Lipids of mouse gastric corpus tissue, negative-mode LC-MS

Whole tissue from the mouse gastric corpus was dissected, rinsed and flash-frozen, then analysed by untargeted lipidomics in negative ion mode. This mode detects free fatty acids, ethanolamine phospholipids and ceramides well. The corpus is the acid- and pepsinogen-secreting body of the stomach.

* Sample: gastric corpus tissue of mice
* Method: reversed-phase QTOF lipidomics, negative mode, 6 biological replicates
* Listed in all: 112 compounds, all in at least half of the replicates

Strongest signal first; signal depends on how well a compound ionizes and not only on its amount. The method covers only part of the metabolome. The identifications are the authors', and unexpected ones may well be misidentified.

| rank | metabolite |
| --- | --- |
| 1 | FA 20:4 |
| 2 | FA 18:1 |
| 3 | FA 18:2 |
| 4 | FA 22:6 |
| 5 | PE P-36:4 or PE O-36:5 |
| 6 | PE O-34:2 or PE P-34:1 |
| 7 | LPE 18:0 |
| 8 | LPE 18:1 |
| 9 | PE O-34:2 |
| 10 | Cer 34:1;O2 |
| 11 | PE 36:4 |
| 12 | LPE 16:0 |
| 13 | PE O-38:6 |
| 14 | PE 38:4 |
| 15 | PE P-38:4 or PE O-38:5 |
| 16 | PC 36:4 |
| 17 | FA 20:3 |
| 18 | PE 34:2 |
| 19 | PE 36:3 |
| 20 | FA 20:2 |
| 21 | Cer 42:1;O2 |
| 22 | SM 34:1;O2 |
| 23 | PC O-34:2 |
| 24 | PC P-34:2 or PC O-34:3 |
| 25 | PE O-36:2 or PE P-36:1 |
| 26 | FA 20:1 |
| 27 | Cer 40:1;O2 |
| 28 | Cer 38:1 |
| 29 | PC 36:3 |
| 30 | LPC 18:1 |
| 31 | Cer 42:2;O2 |
| 32 | SM 42:2;O2 |
| 33 | FA 20:5 |
| 34 | PC 38:4 |
| 35 | PC 36:2 |
| 36 | Cer 41:1;O2 |
| 37 | Cer 36:1;O2 |
| 38 | PC P-36:4 or PC O-36:5 |
| 39 | Cer 40:0;O2 |
| 40 | PC 38:6 |
| 41 | FA 18:3 |
| 42 | LPC 18:2 |
| 43 | PC 32:0 |
| 44 | PE O-40:5 or PE P-40:4 |
| 45 | LPE 18:2 |
| 46 | PC 36:1 |
| 47 | Cer 42:0;O2 |
| 48 | SM 41:1;O2 |
| 49 | PC 38:5 |
| 50 | LPC 16:0 |
| 51 | Cer 44:1;O2 |
| 52 | FA 16:1 |
| 53 | PC P-34:0 or PC O-34:1 |
| 54 | PE O-40:7 |
| 55 | GlcCer 40:1;O2 |
| 56 | FA 22:0 |
| 57 | SM 36:1;O2 |
| 58 | GlcCer 42:1;O2 |
| 59 | SM 34:2;O2 |
| 60 | Cer 34:2;O2 |
| 61 | PC P-36:3 or PC O-36:4 |
| 62 | Cer 39:1;O2 |
| 63 | FA 24:0 |
| 64 | PC 35:4 |
| 65 | FA 24:1 |
| 66 | GlcCer 38:1;O2 |
| 67 | PC 32:1 |
| 68 | GlcCer 41:1;O2 |
| 69 | LPE 22:0 |
| 70 | FA 22:1 |
| 71 | PC 40:7 |
| 72 | SM 38:1;O2 |
| 73 | PE O-40:6 or PE P-40:5 |
| 74 | GlcCer 42:2 |
| 75 | SM 42:3;O2 |
| 76 | PC 40:6 |
| 77 | LPC 20:1 |
| 78 | PE O-38:3 |
| 79 | SM 36:2;O2 |
| 80 | PC 34:0 |
| 81 | FA 17:1 |
| 82 | PC O-32:0 |
| 83 | PC 38:3 |
| 84 | Cer 34:0;O2 |
| 85 | LPE 20:4 |
| 86 | SM 34:0 |
| 87 | PC 36:5 |
| 88 | PC 35:2 |
| 89 | LPC 16:1 |
| 90 | FA 26:0 |
| 91 | LPC 18:0 |
| 92 | LPC 20:2 |
| 93 | PC 40:5 |
| 94 | PC O-32:1 |
| 95 | PC 40:8 |
| 96 | PE 36:1 |
| 97 | FA 22:2 |
| 98 | SM 40:2;O2 |
| 99 | Cer 33:1;O2 |
| 100 | SM 39:1;O2 |
| 101 | PC 37:4 |
| 102 | PC 40:4 |
| 103 | PC 34:3 |
| 104 | PC 32:2 |
| 105 | SM 32:1;O2 |
| 106 | PC 35:1 |
| 107 | PE O-38:5 |
| 108 | PC 34:4 |
| 109 | PC P-38:4 or PC O-38:5 |
| 110 | SM 33:1;O2 |
| 111 | SM 38:2;O2 |
| 112 | SM 41:2;O2 |

Free fatty acids lead the list, headed by arachidonic acid (FA 20:4) and followed by oleic, linoleic and docosahexaenoic acids. Lysophosphatidylethanolamines such as LPE 18:0 and LPE 18:1 also rank high. Free fatty acids and lysophospholipids are both released by phospholipases, which can act after tissue removal, so their levels may partly reflect handling.